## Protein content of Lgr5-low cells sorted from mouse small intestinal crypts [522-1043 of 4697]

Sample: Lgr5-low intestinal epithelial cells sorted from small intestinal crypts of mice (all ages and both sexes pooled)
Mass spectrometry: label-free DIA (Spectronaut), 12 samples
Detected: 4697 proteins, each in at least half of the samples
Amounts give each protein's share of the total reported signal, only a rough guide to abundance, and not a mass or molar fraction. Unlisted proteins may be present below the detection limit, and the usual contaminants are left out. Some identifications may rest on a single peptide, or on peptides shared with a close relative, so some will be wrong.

Symbol	Protein id	Abundance (%)
Rps23	P62267	0.033
Ndufb4	Q9CQC7	0.033
Hdgf	P51859	0.033
Stt3a	P46978	0.033
Maob	Q8BW75	0.033
Gars1	Q9CZD3	0.033
S100a10	P08207	0.033
Defa3/Defa8	P28310	0.033
Ndufb5	Q9CQH3	0.033
Plp2	Q9R1Q7	0.033
Tars1	Q9D0R2	0.032
Mapk1	P63085	0.032
Gna11	P21278	0.032
Ppp1r1b	Q60829	0.032
Fkbp1a	P26883	0.032
Gpd1l	Q3ULJ0	0.032
Tab1	Q8CF89	0.032
Uqcr10	Q8R1I1	0.032
Cat	P24270	0.032
Cwc27	Q3TKY6	0.032
Lmna	P48678	0.032
Cyp3a13	Q64464	0.032
Ndufa2	Q9CQ75	0.032
Cth	Q8VCN5	0.032
Serbp1	Q9CY58	0.032
Sqor	Q9R112	0.032
Gpa33	Q9JKA5	0.032
Mtatp8	P03930	0.032
Ewsr1	Q61545	0.032
Lypla1	P97823	0.032
Chgb	P16014	0.032
Rap1a	P62835	0.032
Irag2	Q60664	0.032
Lta4h	P24527	0.032
Cda	P56389	0.031
Lbr	Q3U9G9	0.031
B2m	P01887	0.031
Etf1	Q8BWY3	0.031
Suclg1	Q9WUM5	0.031
Erlin2	Q8BFZ9	0.031
Sptan1	P16546	0.031
Casp3	P70677	0.031
Sult1b1	Q9QWG7	0.031
Psme2	P97372	0.031
Rbbp7	Q60973	0.031
Atp5mk	Q78IK2	0.031
Apex1	P28352	0.031
Usp14	Q9JMA1	0.031
Arpc3	Q9JM76	0.031
Gpi	P06745	0.031
Pcgf6	Q99NA9	0.031
Sfn	O70456	0.031
Psma2	P49722	0.031
Aco1	P28271	0.031
Pdhb	Q9D051	0.03
Q91V76	Q91V76	0.03
Ahcyl2	Q68FL4	0.03
Ddt	O35215	0.03
Ube2v2	Q9D2M8	0.03
Tomm22	Q9CPQ3	0.03
Dars1	Q922B2	0.03
Cept1	Q8BGS7	0.03
Gcc2	Q8CHG3	0.03
Psmb6	Q60692	0.03
Gpx2	Q9JHC0	0.03
Txnl1	Q8CDN6	0.03
Xpnpep1	Q6P1B1	0.03
Rpl21	O09167	0.03
Rab8a	P55258	0.03
Marcks	P26645	0.03
Hsd17b11	Q9EQ06	0.03
Pgls	Q9CQ60	0.03
Fubp1	Q91WJ8	0.03
Spr	Q64105	0.029
Crocc	Q8CJ40	0.029
Myo1d	Q5SYD0	0.029
Fasn	P19096	0.029
Actr3	Q99JY9	0.029
Hprt1	P00493	0.029
Ppp2ca	P63330	0.029
Copz1	P61924	0.029
Hsph1	Q61699	0.029
Ppp2r1a	Q76MZ3	0.029
Ostc	Q78XF5	0.029
Tra2b	P62996	0.029
Sptbn1	Q62261	0.029
Nucb1	Q02819	0.029
Hdlbp	Q8VDJ3	0.029
Usp5	P56399	0.028
Gnb2	P62880	0.028
Pcna	P17918	0.028
Dpysl2	O08553	0.028
Ctnna2	Q61301	0.028
Letm1	Q9Z2I0	0.028
Ndufa13	Q9ERS2	0.028
Arpc2	Q9CVB6	0.028
Vwa8	Q8CC88	0.028
Evpl	Q9D952	0.028
Cenpv	Q9CXS4	0.028
Psmc2	P46471	0.028
Flnb	Q80X90	0.028
Cand1	Q6ZQ38	0.028
Sf3b3	Q921M3	0.028
Snu13	Q9D0T1	0.028
Raly	Q64012	0.028
Jup	Q02257	0.028
Banf1	O54962	0.028
Rusf1	Q91W34	0.027
Rad23b	P54728	0.027
Uqcrh	P99028	0.027
Aimp1	P31230	0.027
Sec31a	Q3UPL0	0.027
Gfpt1	P47856	0.027
Copb2	O55029	0.027
Copg1	Q9QZE5	0.027
Pdcd4	Q61823	0.027
Clta	O08585	0.027
Akr7a2	Q8CG76	0.027
Rbm14	Q8C2Q3	0.027
Hnrnpul2	Q00PI9	0.027
Dync1h1	Q9JHU4	0.027
Psmd4	O35226	0.027
Chchd3	Q9CRB9	0.027
Atp5if1	O35143	0.027
Rars1	Q9D0I9	0.027
Eif3l	Q8QZY1	0.027
Psmb2	Q9R1P3	0.027
Acot7	Q91V12	0.027
Immt	Q8CAQ8	0.027
Ndufs4	Q9CXZ1	0.027
Top1	Q04750	0.027
Gda	Q9R111	0.027
Eif3a	P23116	0.026
Ak3	Q9WTP7	0.026
B4galnt2	Q09199	0.026
Arpc5	Q9CPW4	0.026
Shmt1	P50431	0.026
Rbm39	Q8VH51	0.026
Sarnp	Q9D1J3	0.026
Kctd12	Q6WVG3	0.026
Paat	Q9D2Q3	0.026
Psmb8	P28063	0.026
Cdc42	P60766	0.026
Dek	Q7TNV0	0.026
Prxl2a	Q9CYH2	0.026
Acads	Q07417	0.026
Cnpy2	Q9QXT0	0.026
Iqgap1	Q9JKF1	0.026
Api5	O35841	0.026
Enpep	P16406	0.026
Nt5c	Q9JM14	0.026
Coro1c	Q9WUM4	0.026
Lima1	Q9ERG0	0.026
Galm	Q8K157	0.026
Ctsz	Q9WUU7	0.026
Nsfl1c	Q9CZ44	0.026
Qdpr	Q8BVI4	0.025
Eif3f	Q9DCH4	0.025
Sar1b	Q9CQC9	0.025
Idh3g	P70404	0.025
Rtcb	Q99LF4	0.025
Ahsa1	Q8BK64	0.025
Ppp1ca	P62137	0.025
Ssb	P32067	0.025
Gfus	P23591	0.025
Snrnp70	Q62376	0.025
Ap2m1	P84091	0.025
Ptma	P26350	0.025
Erap1	Q9EQH2	0.025
Gspt1	Q8R050	0.025
Snrpd2	P62317	0.025
Sec61a1	P61620	0.025
Mapk13	Q9Z1B7	0.025
Msra	Q9D6Y7	0.025
Puf60	Q3UEB3	0.025
Got1	P05201	0.025
Cryl1	Q99KP3	0.025
Psmd11	Q8BG32	0.025
Ddx21	Q9JIK5	0.025
Nasp	Q99MD9	0.025
Ehhadh	Q9DBM2	0.024
Clps	Q9CQC2	0.024
Psmc5	P62196	0.024
Cpt2	P52825	0.024
Fbl	P35550	0.024
Apoa1	Q00623	0.024
Ptges3	Q9R0Q7	0.024
Timm13	P62075	0.024
Adrm1	Q9JKV1	0.024
Tmed10	Q9D1D4	0.024
Myo6	Q64331	0.024
Lonp1	Q8CGK3	0.024
Impdh2	P24547	0.024
Copb1	Q9JIF7	0.024
Arpc1b	Q9WV32	0.024
Xdh	Q00519	0.024
Reln	Q60841	0.023
Caprin1	Q60865	0.023
Aldh1l1	Q8R0Y6	0.023
Naa15	Q80UM3	0.023
Ephx2	P34914	0.023
Selenbp1	P17563	0.023
Samm50	Q8BGH2	0.023
Twf1	Q91YR1	0.023
Psmc3	O88685	0.023
Etfdh	Q921G7	0.023
Serpinb6	Q60854	0.023
Plin3	Q9DBG5	0.023
Cntnap5c	Q0V8T7	0.023
Rbm3	O89086	0.023
Slc25a11	Q9CR62	0.023
Dnpep	Q9Z2W0	0.023
Hkdc1	Q91W97	0.023
Acy1	Q99JW2	0.023
Vps35	Q9EQH3	0.023
Cap1	P40124	0.023
Cldn3	Q9Z0G9	0.023
Vat1	Q62465	0.022
Sod2	P09671	0.022
Lad1	P57016	0.022
Srrm2	Q8BTI8	0.022
Stard10	Q9JMD3	0.022
Nudc	O35685	0.022
Eif4a3	Q91VC3	0.022
Ruvbl2	Q9WTM5	0.022
Clint1	Q99KN9	0.022
Mpp1	P70290	0.022
Sult1d1	Q3UZZ6	0.022
Pcbd1	P61458	0.022
Adk	P55264	0.022
Lman1	Q9D0F3	0.022
Eif5	P59325	0.022
Ppid	Q9CR16	0.022
Reep6	Q9JM62	0.022
Mcu	Q3UMR5	0.022
Snrpb/Snrpn	P27048	0.022
Misp	Q9D279	0.022
Snrpe	P62305	0.022
Hars1	Q61035	0.022
Ssr3	Q9DCF9	0.022
Ppp1cb	P62141	0.022
Khdrbs1	Q60749	0.022
Napa	Q9DB05	0.022
Srm	Q64674	0.022
Pafah1b3	Q61205	0.022
Mybbp1a	Q7TPV4	0.022
Tpt1	P63028	0.022
Naaladl1	Q7M758	0.021
Rab10	P61027	0.021
Arhgap1	Q5FWK3	0.021
Acp1	Q9D358	0.021
Ddx6	P54823	0.021
Snrpd1	P62315	0.021
Dnaja1	P63037	0.021
Npepps	Q11011	0.021
Adss2	P46664	0.021
Actn1	Q7TPR4	0.021
Plgrkt	Q9D3P8	0.021
Hmgb3	O54879	0.021
Gpd2	Q64521	0.021
Mmp14	P53690	0.021
Top2a	Q01320	0.021
Metap1	Q8BP48	0.021
Pgam1	Q9DBJ1	0.021
Pon3	Q62087	0.021
Ola1	Q9CZ30	0.021
Pgp	Q8CHP8	0.021
Pycr3	Q9DCC4	0.021
Lars1	Q8BMJ2	0.021
Rab5a	Q9CQD1	0.021
Ptpa	P58389	0.021
Nomo1	Q6GQT9	0.021
Txndc12	Q9CQU0	0.021
Impa1	O55023	0.021
Ruvbl1	P60122	0.021
Gmppb	Q8BTZ7	0.021
Golm1	Q91XA2	0.021
Itgb6	Q9Z0T9	0.021
Cdc37	Q61081	0.021
Slc25a10	Q9QZD8	0.021
Ndufa8	Q9DCJ5	0.02
Iars1	Q8BU30	0.02
Glrx5	Q80Y14	0.02
Tpm1	P58771	0.02
Rps6ka1	P18653	0.02
Mogs	Q80UM7	0.02
Rbm8a	Q9CWZ3	0.02
Tubb6	Q922F4	0.02
Kars1	Q99MN1	0.02
Galnt12	Q8BGT9	0.02
Pdcd6ip	Q9WU78	0.02
Sub1	P11031	0.02
Cyp51a1	Q8K0C4	0.02
Actr1b	Q8R5C5	0.02
Rad21	Q61550	0.02
Casp1	P29452	0.02
Dad1	P61804	0.02
Fbp1	Q9QXD6	0.02
H2ac21	Q64522	0.02
Pak2	Q8CIN4	0.02
Eif3g	Q9Z1D1	0.02
Coro1b	Q9WUM3	0.02
Cse1l	Q9ERK4	0.02
Rnh1	Q91VI7	0.02
Sec23b	Q9D662	0.02
Gdpd1	Q9CRY7	0.02
Prpsap1	Q9D0M1	0.02
U2surp	Q6NV83	0.02
Chmp4b	Q9D8B3	0.02
Tmod3	Q9JHJ0	0.02
Apoo	Q9DCZ4	0.02
Actr2	P61161	0.02
Manf	Q9CXI5	0.02
Capzb	P47757	0.02
Lamp2	P17047	0.02
Gart	Q64737	0.02
Grpel1	Q99LP6	0.02
Pygb	Q8CI94	0.02
Uggt1	Q6P5E4	0.019
Arpin	Q9D0A3	0.019
Eif4g1	Q6NZJ6	0.019
Rab18	P35293	0.019
Snrpa1	P57784	0.019
Pabpn1	Q8CCS6	0.019
Acot13	Q9CQR4	0.019
Glrx3	Q9CQM9	0.019
Mcm3	P25206	0.019
Gtf2a1	Q99PM3	0.019
Lmnb2	P21619	0.019
Dctn2	Q99KJ8	0.019
Npm3	Q9CPP0	0.019
Mcm2	P97310	0.019
Atox1	O08997	0.019
Fam3d	P97805	0.019
Elob	P62869	0.019
Defa9	P50707	0.019
Gng12	Q9DAS9	0.019
Prpf19	Q99KP6	0.019
Glod4	Q9CPV4	0.019
Eif3d	O70194	0.019
Ces1e	Q64176	0.019
Slc25a4	P48962	0.019
Abracl	Q4KML4	0.019
Ssrp1	Q08943	0.019
Eif4b	Q8BGD9	0.019
Slc25a1	Q8JZU2	0.019
Cttn	Q60598	0.019
Bzw1	Q9CQC6	0.019
Glo1	Q9CPU0	0.019
Ces1d	Q8VCT4	0.019
Rbm12b2	Q66JV4	0.019
Pck2	Q8BH04	0.019
Timm8a1	Q9WVA2	0.018
Cdh1	P09803	0.018
Hint2	Q9D0S9	0.018
Sf3b1	Q99NB9	0.018
Eif3k	Q9DBZ5	0.018
Mapre1	Q61166	0.018
Ugt1a1	Q63886	0.018
Dhrs1	Q99L04	0.018
Eprs1	Q8CGC7	0.018
Atad3a	Q925I1	0.018
Eif2s3y	Q9Z0N2	0.018
Epb41l3	Q9WV92	0.018
Ndufb3	Q9CQZ6	0.018
Gnb1	P62874	0.018
S100g	P97816	0.018
Grhpr	Q91Z53	0.018
Gls	D3Z7P3	0.018
Sh3bgrl	Q9JJU8	0.018
Dera	Q91YP3	0.018
Dhfr	P00375	0.018
Rbbp4	Q60972	0.018
Ddb1	Q3U1J4	0.018
Pcdh20	Q8BIZ0	0.018
Psmb4	P99026	0.018
Abhd14b	Q8VCR7	0.018
Ces2a	Q8QZR3	0.018
Ap1b1	O35643	0.018
Btf3	Q64152	0.018
Cox7c	P17665	0.018
Efhd2	Q9D8Y0	0.018
Eif1b	Q9CXU9	0.018
Nmt1	O70310	0.018
Chga	P26339	0.018
Cd44	P15379	0.018
Ftl1	P29391	0.018
Prep	Q9QUR6	0.018
Upf1	Q9EPU0	0.018
Acox1	Q9R0H0	0.018
Farsb	Q9WUA2	0.018
Atp2a3	Q64518	0.018
Pcca	Q91ZA3	0.018
Calu	O35887	0.017
Ndrg1	Q62433	0.017
Sec22b	O08547	0.017
Cox20	Q9D7J4	0.017
Sh3bgrl3	Q91VW3	0.017
Bub3	Q9WVA3	0.017
Acat2	Q8CAY6	0.017
Gfm1	Q8K0D5	0.017
Ddx39a	Q8VDW0	0.017
Rab14	Q91V41	0.017
Acly	Q91V92	0.017
Ndufb9	Q9CQJ8	0.017
Mmut	P16332	0.017
Ndufs5	Q99LY9	0.017
G6pdx	Q00612	0.017
Mmp7	Q10738	0.017
Cluh	Q5SW19	0.017
Fdps	Q920E5	0.017
Mep1b	Q61847	0.017
Psmd13	Q9WVJ2	0.017
Aadac	Q99PG0	0.017
Gnai3	Q9DC51	0.017
Phgdh	Q61753	0.017
Pccb	Q99MN9	0.017
Ndufa5	Q9CPP6	0.017
Pgm2	Q7TSV4	0.017
Cdv3	Q4VAA2	0.017
Dnaja2	Q9QYJ0	0.017
Dpp3	Q99KK7	0.017
Tmed9	Q99KF1	0.017
Otub1	Q7TQI3	0.017
Capn1	O35350	0.017
Cd2ap	Q9JLQ0	0.017
Eif1	P48024	0.017
Ndufa9	Q9DC69	0.017
Psmc1	P62192	0.017
Prmt1	Q9JIF0	0.017
Jchain	P01592	0.017
Anp32e	P97822	0.016
Ebp	P70245	0.016
Abcd3	P55096	0.016
Ctbp1	O88712	0.016
Cldn7	Q9Z261	0.016
Kif5b	Q61768	0.016
Fen1	P39749	0.016
Lsm3	P62311	0.016
Dnajc3	Q91YW3	0.016
Rac1	P63001	0.016
Eif2s3x	Q9Z0N1	0.016
Psmd3	P14685	0.016
Mat2a	Q3THS6	0.016
Mcm7	Q61881	0.016
Mgst1	Q91VS7	0.016
Pfas	Q5SUR0	0.016
Nap1l1	P28656	0.016
Nsun2	Q1HFZ0	0.016
Psmb9	P28076	0.016
Casp7	P97864	0.016
Cope	O89079	0.016
Dhx15	O35286	0.016
Jpt2	Q6PGH2	0.016
Ddi2	A2ADY9	0.016
Eif3i	Q9QZD9	0.016
Myo7b	Q99MZ6	0.016
Isyna1	Q9JHU9	0.016
St3gal4	Q91Y74	0.016
Mydgf	Q9CPT4	0.016
Abce1	P61222	0.016
Dnm2	P39054	0.016
Acadl	P51174	0.016
Spcs2	Q9CYN2	0.016
Pdap1	Q3UHX2	0.016
Csnk2a1	Q60737	0.016
Por	P37040	0.016
Lgals9	O08573	0.016
Capza2	P47754	0.016
Afdn	Q9QZQ1	0.016
H2-D1	P01899	0.016
Add1	Q9QYC0	0.016
Tax1bp3	Q9DBG9	0.016
Ociad2	Q9D8W7	0.016
Psmg1	Q9JK23	0.016
Cpne3	Q8BT60	0.016
Nap1l4	Q78ZA7	0.016
Sacm1l	Q9EP69	0.015
Lsm8	Q6ZWM4	0.015
Apoa4	P06728	0.015
Psmd1	Q3TXS7	0.015
Eps8l2	Q99K30	0.015
Ctsd	P18242	0.015
Mat2b	Q99LB6	0.015
Hsd17b12	O70503	0.015
Gss	P51855	0.015
H3-5/H3-3a	P02301	0.015
Sugt1	Q9CX34	0.015
Pck1	Q9Z2V4	0.015
Ndufb7	Q9CR61	0.015
Tpm4	Q6IRU2	0.015
Pex26	Q8BGI5	0.015
Tmed4	Q8R1V4	0.015
Hdac1	O09106	0.015
Snx1	Q9WV80	0.015
Ergic1	Q9DC16	0.015
Aacs	Q9D2R0	0.015
Samhd1	Q60710	0.015
Srrt	Q99MR6	0.015
Lman2	Q9DBH5	0.015
Nipsnap1	O55125	0.015
Gpt	Q8QZR5	0.015
Cacybp	Q9CXW3	0.015
Gstm1	P10649	0.015
Alyref	O08583	0.015
Farsa	Q8C0C7	0.015
Cpsf6	Q6NVF9	0.015
Cbx3	P23198	0.015
Rtn3	Q9ES97	0.015
Ado	Q6PDY2	0.015
Preb	Q9WUQ2	0.015
Ndufa6	Q9CQZ5	0.015
Rcc1	Q8VE37	0.015
Scfd1	Q8BRF7	0.015
Abcf1	Q6P542	0.015
Acsf2	Q8VCW8	0.015
Hnrnpa0	Q9CX86	0.015
Defa23	Q5G866	0.015
Vps26a	P40336	0.015
Dbt	P53395	0.015
Ccar2	Q8VDP4	0.015
Tpd52l2	Q9CYZ2	0.015